## HTH-type transcriptional regulator MhqR (mhqR), Bacillus subtilis

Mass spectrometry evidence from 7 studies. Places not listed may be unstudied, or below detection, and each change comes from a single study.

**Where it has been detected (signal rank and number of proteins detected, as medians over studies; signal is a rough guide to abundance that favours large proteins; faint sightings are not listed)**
cultured cells: no. 700 of 1800 (4 studies, 570 to 1300)
spores and germinating cells: no. 860 of 1500 (1 study)
spores: no. 1000 of 1800 (1 study)
pellicle biofilm: no. 1500 of 2500 (1 study)

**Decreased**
3% ethanol (60 min) vs untreated — Bacillus subtilis PY79 wild-type cells — 1.6x (n=3)
3% ethanol (60 min) vs untreated, in stressosome deletion strain — Bacillus subtilis PY79 cells with clean deletion of rsbRA-rsbS and all other stressosome components — 1.5x (n=3)
3% ethanol (60 min) vs untreated, in rsbRA/rsbS stop-codon strain — Bacillus subtilis PY79 cells with stop codons in rsbRA and rsbS and deletion of other stressosome components — 1.6x (n=3)
transition phase vs late exponential phase, wild type — Bacillus subtilis 168 cells grown in LB — 1.5x (n=4)